**Lactobacillus reuteri ATCC 23272 whole-cell proteome after 60 h anaerobic growth in MRS broth**

Lactobacillus reuteri ATCC 23272, the type strain of this gut-associated lactic acid bacterium, was grown statically and anaerobically in MRS broth at 37 °C for 60 hours, reaching late log phase. The cells were pelleted and lysed under high pressure, and the culture supernatant was kept for membrane vesicle isolation. L. reuteri is heterofermentative, breaking down sugars through the phosphoketolase pathway. It can also convert glycerol into the antimicrobial reuterin using a vitamin B12-dependent dehydratase held inside protein-shelled microcompartments.

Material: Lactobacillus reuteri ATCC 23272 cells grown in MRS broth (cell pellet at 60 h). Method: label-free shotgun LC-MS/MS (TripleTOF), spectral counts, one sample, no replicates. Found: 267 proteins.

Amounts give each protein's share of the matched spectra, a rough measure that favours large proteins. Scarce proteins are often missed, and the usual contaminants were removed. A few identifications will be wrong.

• Enolase (eno) — 11%
• DNA-binding protein HU (hupB) — 7.4%
• Elongation factor Tu (EF-Tu) — 7.4%
• Phosphoketolase (B5D07_08865) — 3.8%
• Glyceraldehyde-3-phosphate dehydrogenase (gap) — 3.7%
• 6-phosphogluconate dehydrogenase, decarboxylating (gndA) — 3.3%
• Cystathionine beta-lyase (BJI45_06390) — 2.4%
• Large ribosomal subunit protein bL17 (rplQ) — 1.7%
• BMC domain-containing protein (DKZ22_02215) — 1.6%
• 30S ribosomal protein S1 (DKZ23_07725) — 1.6%
• AAA domain-containing protein (BFD03_06305) — 1.4%
• Chaperonin GroEL (groL) — 1.4%
• 1,3-propanediol dehydrogenase (B5G22_01675) — 1.3%
• Pyruvate kinase (LWHH1689_0912) — 1.2%
• Propanediol/glycerol family dehydratase large subunit (GIX77_03160) — 1.2%
• Phosphoglycerate kinase (pgk) — 1.2%
• Phosphocarrier protein HPr (CBG21_07745) — 1.1%
• Ornithine carbamoyltransferase (LRLP16767_LR202_01548) — 1.1%
• Large ribosomal subunit protein bL12 (rplL) — 1.1%
• Trigger factor (tig) — 0.97%
• Iron-containing alcohol dehydrogenase (E5F87_03265) — 0.9%
• Amino acid ABC transporter substrate-binding protein (CBG21_02415) — 0.87%
• Elongation factor G (fusA) — 0.84%
• Glucose-6-phosphate 1-dehydrogenase (zwf) — 0.81%
• ATP synthase subunit beta (atpD) — 0.78%
• Large ribosomal subunit protein uL1 (rplA) — 0.74%
• Aldehyde-alcohol dehydrogenase (B5D07_01965) — 0.74%
• Hsp20/alpha crystallin family protein (DB325_08775) — 0.73%
• Large ribosomal subunit protein uL2 (rplB) — 0.71%
• CoA-acylating propionaldehyde dehydrogenase PduP (pduP) — 0.7%
• Universal stress protein (PSQ53_08015) — 0.68%
• Large ribosomal subunit protein uL5 (rplE) — 0.64%
• Chaperone protein DnaK (dnaK) — 0.64%
• cysteine synthase (C5O77_03840) — 0.59%
• ATP--cob(I)alamin adenosyltransferase (CBG21_10915) — 0.59%
• Arginine--tRNA ligase (argS) — 0.58%
• Small ribosomal subunit protein uS8 (rpsH) — 0.54%
• Diol dehydratase small subunit (GIX77_03170) — 0.53%
• Orotate phosphoribosyltransferase (pyrE) — 0.52%
• Phosphate acetyltransferase (pta) — 0.5%
• Small ribosomal subunit protein uS2 (rpsB) — 0.5%
• dextransucrase (A0A1Z2RUD8) — 0.5%
• Alcohol dehydrogenase (DA796_06790) — 0.49%
• D-lactate dehydrogenase (LRLP16767_LR202_00276) — 0.45%
• Glutamine synthetase (glnA) — 0.45%
• D-ribose pyranase (rbsD) — 0.44%
• Dihydrolipoyl dehydrogenase (lpdA) — 0.43%
• NAD-dependent dehydratase (DKZ23_04515) — 0.43%
• DNA-directed RNA polymerase subunit beta' (rpoC) — 0.42%
• Dipeptidase PepV (LR3_01130) — 0.4%
• Aspartate carbamoyltransferase (pyrB) — 0.4%
• Pyruvate dehydrogenase E1 component subunit alpha (CBG15_09220) — 0.4%
• Small ribosomal subunit protein uS4 (rpsD) — 0.37%
• Small ribosomal subunit protein uS5 (rpsE) — 0.37%
• Elongation factor P (efp) — 0.36%
• Alpha-ketoacid dehydrogenase subunit beta (CBF96_06135) — 0.35%
• Small ribosomal subunit protein uS7 (rpsG) — 0.35%
• Cysteine synthase (LRLP16767_LR202_01379) — 0.35%
• Large ribosomal subunit protein uL11 (rplK) — 0.34%
• Phosphoenolpyruvate carboxykinase (B5D07_06860) — 0.34%
• ATP synthase subunit alpha (atpA) — 0.33%
• UPF0342 protein GIX83_04600 (GIX83_04600) — 0.32%
• Small ribosomal subunit protein uS19 (rpsS) — 0.31%
• Large ribosomal subunit protein bL31B (rpmE2) — 0.29%
• Large ribosomal subunit protein uL13 (rplM) — 0.28%
• Inosine-uridine preferring nucleoside hydrolase (LRLP16767_LR202_00754) — 0.28%
• Large ribosomal subunit protein uL10 (rplJ) — 0.28%
• Propanediol dehydratase (CBG21_10965) — 0.28%
• Nucleoside diphosphate kinase (DKZ22_04410) — 0.27%
• Large ribosomal subunit assembly factor BipA (typA) — 0.27%
• Threonine--tRNA ligase (thrS) — 0.26%
• diacetyl reductase [(S)-acetoin forming] (GIX81_06530) — 0.25%
• Probable manganese-dependent inorganic pyrophosphatase (B5D07_04465) — 0.25%
• Small ribosomal subunit protein uS10 (rpsJ) — 0.25%
• Cell division transporter, ATP-binding protein FtsE (TC 3.A.5.1.1) (ftsE1) — 0.25%
• Aminotransferase (CBG15_10620) — 0.24%
• Glycine/betaine ABC transporter substrate-binding protein (HHK02_03800) — 0.24%
• Dihydrolipoamide acetyltransferase component of pyruvate dehydrogenase complex (DKZ22_01400) — 0.24%
• Small ribosomal subunit protein uS9 (rpsI) — 0.23%
• Large ribosomal subunit protein uL18 (rplR) — 0.22%
• Large ribosomal subunit protein uL22 (rplV) — 0.22%
• DNA-directed RNA polymerase subunit alpha (rpoA) — 0.22%
• DNA-directed RNA polymerase subunit beta (rpoB) — 0.22%
• 2,5-diketo-D-gluconic acid reductase (BFD03_06000) — 0.21%
• Carbamate kinase (A0A073JNV2) — 0.21%
• ATP-dependent Clp protease ATP-binding subunit (BFD03_02610) — 0.21%
• Small ribosomal subunit protein uS3 (rpsC) — 0.21%
• Small ribosomal subunit protein uS11 (rpsK) — 0.2%
• Large ribosomal subunit protein uL16 (rplP) — 0.2%
• Ribose-phosphate pyrophosphokinase (prs) — 0.2%
• Universal stress protein (A0A073JMQ5) — 0.2%
• Large ribosomal subunit protein uL15 (rplO) — 0.19%
• UTP--glucose-1-phosphate uridylyltransferase (galU) — 0.19%
• Cell shape-determining protein MreB (mreB) — 0.19%
• Purine nucleoside phosphorylase DeoD-type (deoD) — 0.19%
• 1-deoxy-D-xylulose-5-phosphate synthase (PSQ53_10265) — 0.19%
• Large ribosomal subunit protein uL4 (rplD) — 0.19%
• Arginine deiminase (arcA) — 0.19%
• Small ribosomal subunit protein uS12 (rpsL) — 0.18%
• Dihydroorotase (pyrC) — 0.18%
• Universal stress protein (GIX80_00005) — 0.18%
• Co-chaperonin GroES (groES) — 0.17%
• Elongation factor Ts (tsf) — 0.17%
• Lysine--tRNA ligase (lysS) — 0.17%
• Dihydroorotate dehydrogenase (pyrD) — 0.17%
• Small ribosomal subunit protein uS13 (rpsM) — 0.17%
• Large ribosomal subunit protein uL23 (rplW) — 0.16%
• Peroxidase (B5D07_08135) — 0.16%
• Uracil phosphoribosyltransferase (upp) — 0.16%
• Small ribosomal subunit protein bS6 (rpsF) — 0.16%
• Glucokinase (B5D07_06280) — 0.16%
• Glycerol dehydrogenase (B5G22_10310) — 0.16%
• Cell division protein FtsZ (ftsZ) — 0.16%
• Glutamate--tRNA ligase (gltX) — 0.15%
• GMP synthase [glutamine-hydrolyzing] (guaA) — 0.15%
• Glucose-6-phosphate isomerase (pgi) — 0.14%
• DNA-directed RNA polymerase subunit omega (rpoZ) — 0.14%
• Universal stress protein family (LRLP16767_LR202_00039) — 0.13%
• Small ribosomal subunit protein bS16 (rpsP) — 0.13%
• Monooxygenase (B5D07_03335) — 0.13%
• Dipeptidase (DKZ22_02470) — 0.13%
• Large ribosomal subunit protein bL20 (rplT) — 0.13%
• FAD-dependent oxidoreductase (B5D07_03020) — 0.13%
• Orotidine 5'-phosphate decarboxylase (pyrF) — 0.13%
• Guanosine monophosphate reductase (GIX81_07480) — 0.13%
• Large ribosomal subunit protein bL9 (rplI) — 0.13%
• Acetate kinase (ackA) — 0.12%
• Nucleoside permease (LR3_10020) — 0.12%
• Transcription termination/antitermination protein NusA (nusA) — 0.12%
• DNA starvation/stationary phase protection protein (BHL83_02890) — 0.12%
• Aminopeptidase (NX099_07125) — 0.12%
• GNAT family N-acetyltransferase (FOD75_05235) — 0.12%
• Diol dehydratase reactivase subunit alpha (CBG21_10955) — 0.11%
• Phosphoglucomutase (CBF96_04500) — 0.11%
• Maltose phosphorylase (mapA) — 0.11%
• Flavodoxin family protein (LMB76_11290) — 0.11%
• Uridylate kinase (pyrH) — 0.11%
• Aminopeptidase (GIX83_01375) — 0.1%
• choloylglycine hydrolase (GIX80_03740) — 0.1%
• ABC-type quaternary amine transporter (GIX77_05985) — 0.1%
• Enoyl-[acyl-carrier-protein] reductase (BFD03_10090) — 0.1%
• Aspartyl/glutamyl-tRNA(Asn/Gln) amidotransferase subunit B (gatB) — 0.1%
• BMC domain-containing protein (CBG21_10980) — 0.1%
• YtxH domain-containing protein (HHK02_02645) — 0.1%
• Small ribosomal subunit protein uS17 (rpsQ) — 0.1%
• Cell division protein DivIVA (B5G22_02030) — 0.1%
• Aspartate--tRNA ligase (aspS) — 0.097%
• Nucleoside hydrolase (BHL82_00775) — 0.097%
• Propanediol utilization polyhedral body protein PduB (pduB) — 0.097%
• Translation initiation factor IF-3 (infC) — 0.097%
• Large ribosomal subunit protein uL6 (rplF) — 0.097%
• Serine hydroxymethyltransferase (glyA) from Lactobacillus reuteri — 0.097%
• Ribokinase (rbsK) — 0.097%
• 10 kDa chaperonin (lr2115) — 0.097%
• Small ribosomal subunit protein bS20 (rpsT) — 0.097%
• NAD-dependent dehydratase (DKZ22_07875) — 0.097%
• Thioredoxin reductase (CBF96_04480) — 0.097%
• D-lactate dehydrogenase (LRLP16767_LR202_01262) — 0.097%
• Valine--tRNA ligase (valS) — 0.097%
• Small ribosomal subunit protein bS21 (rpsU) — 0.09%
• Large ribosomal subunit protein bL27 (rpmA) — 0.09%
• NAD(P)-binding domain-containing protein (LRLP16767_LRPG3B_00680) — 0.09%
• Alanine--tRNA ligase (alaS) — 0.09%
• Cell cycle protein GpsB (gpsB) — 0.09%
• Tyrosine--tRNA ligase (tyrS) — 0.09%
• 33 kDa chaperonin (hslO) — 0.09%
• Oleate hydratase (B5G22_00810) — 0.09%
• UDP-glucose 4-epimerase (CBG21_03710) — 0.09%
• Large ribosomal subunit protein uL29 (rpmC) — 0.09%
• ATP-dependent zinc metalloprotease FtsH (hflB) — 0.09%
• Translation initiation factor IF-1 (infA) — 0.09%
• Large ribosomal subunit protein uL3 (rplC) — 0.082%
• Glycine--tRNA ligase beta subunit (glyS) — 0.082%
• Glutamyl-tRNA(Gln) amidotransferase subunit A (gatA) — 0.082%
• Phosphate propanoyltransferase (pduL) — 0.082%
• DUF948 domain-containing protein (GIX83_09515) — 0.082%
• Ribose-5-phosphate isomerase A (rpiA) — 0.082%
• Zinc-dependent alcohol dehydrogenase family protein (HF865_05850) — 0.082%
• Putative NADH-flavin reductase (lr1308) — 0.082%
• Protein translocase subunit SecA (secA1) — 0.082%
• GatB/YqeY domain-containing protein (FOD75_06050) — 0.082%
• Alkyl hydroperoxide reductase C (LRLP16767_LR202_00363) — 0.075%
• Acyl carrier protein (acpP) — 0.075%
• Large ribosomal subunit protein uL24 (rplX) — 0.075%
• Probable transcriptional regulatory protein B5G22_03260 (B5G22_03260) — 0.075%
• Ribosome-binding ATPase YchF (ychF) — 0.075%
• UPF0297 protein GIX81_07760 (GIX81_07760) — 0.075%
• ATP synthase subunit b (atpF) — 0.067%
• Hydrolase Nlp/P60 (DKZ22_11185) — 0.067%
• DEAD-box ATP-dependent RNA helicase CshB (cshB) — 0.067%
• adenosylhomocysteine nucleosidase (E5F87_06860) — 0.067%
• ATP synthase gamma chain (atpG) — 0.067%
• UDP-N-acetylmuramate--L-alanine ligase (murC) — 0.067%
• MarR family transcriptional regulator (LR3_06280) — 0.067%
• Formate--tetrahydrofolate ligase (fhs) — 0.067%
• Adenylate kinase (adk) — 0.067%
• Proline--tRNA ligase (proS) — 0.067%
• Asparagine--tRNA ligase (asnS) — 0.067%
• Sapep family Mn(2+)-dependent dipeptidase (CBG15_01345) — 0.067%
• lipoate--protein ligase (C5O77_04530) — 0.06%
• Methionine--tRNA ligase (metG) — 0.06%
• Oxidoreductase (LWHH1689_0076) — 0.06%
• Fe-S cluster assembly ATPase SufC (sufC) — 0.06%
• Corrinoid adenosyltransferase (CBG21_10920) — 0.06%
• Ribonuclease R (rnr) — 0.06%
• D-2-hydroxyisocaproate dehydrogenase (DKZ22_09805) — 0.06%
• Protein RecA (recA) — 0.06%
• Peptide deformylase (def) — 0.06%
• Universal stress protein (BHL83_00755) — 0.06%
• Propanediol utilization polyhedral body protein PduK (pduK) — 0.06%
• Peptidase T (pepT) — 0.06%
• Lipoprotein (B5G22_07990) — 0.06%
• Deoxyribose-phosphate aldolase (deoC) — 0.06%
• Large ribosomal subunit protein uL14 (rplN) — 0.052%
• ATP-dependent Clp protease ATP-binding subunit (CBF96_02795) — 0.052%
• Transcription termination/antitermination protein NusG (nusG) — 0.052%
• NADPH-dependent FMN reductase (CBF96_02995) — 0.052%
• Beta sliding clamp (dnaN) — 0.052%
• Fumarate hydratase class II (fumC) — 0.052%
• AAA domain-containing protein (GIX77_06915) — 0.052%
• Cysteine--tRNA ligase (cysS) — 0.052%
• Ribulose-phosphate 3-epimerase (rpe) — 0.052%
• Fe-S cluster assembly protein SufD (CBG21_08615) — 0.052%
• Flavocytochrome c (B5D07_08020) — 0.045%
• Serine--tRNA ligase (serS) — 0.045%
• Ribosomal silencing factor RsfS (rsfS) — 0.045%
• Translation initiation factor IF-2 (infB) — 0.045%
• Lactonase family protein (DKZ22_01130) — 0.045%
• NADPH-dependent oxidoreductase (BHL82_10590) — 0.045%
• Peptidoglycan hydrolase (DA796_08015) — 0.045%
• Elongation factor Ts (tsf) from Lacticaseibacillus casei — 0.045%
• Uncharacterized protein (B5D07_08090) — 0.045%
• Aminotransferase (CBF96_05535) — 0.045%
• Fe-S cluster assembly protein SufB (sufB) — 0.045%
• NADPH-dependent FMN reductase (GIX80_01365) — 0.045%
• DAK2 domain-containing protein (DKZ22_05610) — 0.045%
• GTPase Era (era) — 0.037%
• Guanylate kinase (gmk) — 0.037%
• Cysteine desulfurase (HHK02_02415) — 0.037%
• NH(3)-dependent NAD(+) synthetase (nadE) — 0.037%
• Phosphate--nucleotide phosphotransferase (DKZ23_08155) — 0.037%
• DUF1440 domain-containing protein (DKZ22_04000) — 0.037%
• Nucleoid-associated protein LWHH1689_0397 (LWHH1689_0397) — 0.037%
• Cysteine ABC transporter permease (B5G22_07720) — 0.037%
• 23S rRNA (Guanosine-2'-O-)-methyltransferase rlmB ## LSU rRNA Gm2251 (LRLP16767_LR3C6_01670) — 0.037%
• Redox-sensing transcriptional repressor Rex (rex) — 0.037%
• L-fucose:H+ symporter permease (fucP) — 0.037%
• D-alanine--D-alanyl carrier protein ligase (dltA) — 0.03%
• Phosphoribosylaminoimidazole carboxylase (DB325_08405) — 0.03%
• M13 family peptidase (HHK02_06085) — 0.03%
• Asp23/Gls24 family envelope stress response protein (GIX83_04870) — 0.03%
• Ribonucleoside-diphosphate reductase (DA796_06240) — 0.03%
• Isoleucine--tRNA ligase (ileS) — 0.03%
• ATP-dependent RNA helicase CshA (cshA) — 0.03%
• D-alanyl carrier protein (dltC) — 0.03%
• Helix-turn-helix domain-containing protein (GIX80_05410) — 0.03%
• CTP synthase (pyrG) — 0.03%
• Phosphoglucosamine mutase (glmM) — 0.022%
• Uncharacterized protein (LRLP16767_LRPG3B_00114) — 0.022%
• Glycerol-3-phosphate dehydrogenase (gpsA) — 0.022%
• Heme biosynthesis protein HemY (DKZ22_03615) — 0.022%
• Aminopeptidase (pepC) — 0.022%
• Phenylalanine--tRNA ligase beta subunit (pheT) — 0.022%
• Hypoxanthine phosphoribosyltransferase (hpt) — 0.022%
• Class I SAM-dependent methyltransferase (PSQ53_08375) — 0.022%
• Signal recognition particle protein (ffh) — 0.022%
• peptidylprolyl isomerase (Lre0017) — 0.022%

Enolase, the DNA-binding protein HU and elongation factor Tu lead the list, followed by glycolytic enzymes and ribosomal proteins, as expected for a bacterial cell lysate. Phosphoketolase, 6-phosphogluconate dehydrogenase and glucose-6-phosphate dehydrogenase rank highly, consistent with heterofermentative sugar metabolism. Several proteins of the propanediol-utilization system are prominent: glycerol/diol dehydratase subunits, 1,3-propanediol dehydrogenase, PduP, a BMC shell-domain protein and cobalamin adenosyltransferases. These belong to the microcompartment machinery that makes reuterin from glycerol and converts it further.